# spxH – ClpXP adapter protein SpxH, Bacillus subtilis

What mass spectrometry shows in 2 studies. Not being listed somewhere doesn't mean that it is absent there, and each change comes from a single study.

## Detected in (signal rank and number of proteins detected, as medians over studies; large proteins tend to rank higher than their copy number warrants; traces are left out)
- cultured cells  #1200 of 1700 (1 study)

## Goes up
- 15 min at 54 °C vs before heat shock, wild type, in Bacillus subtilis cultures grown in LB medium at 37 °C: quantified only in WT 15 min (n=3)
- 30 min at 54 °C vs before heat shock, wild type, in Bacillus subtilis cultures grown in LB medium at 37 °C: quantified only in WT 30 min (n=3)
- 60 min at 54 °C vs before heat shock, wild type, in Bacillus subtilis cultures grown in LB medium at 37 °C: quantified only in WT 60 min (n=3)
- ymcA deletion vs wild type, before heat shock, in Bacillus subtilis cultures grown in LB medium at 37 °C: quantified only in ymcA 0 min (n=3)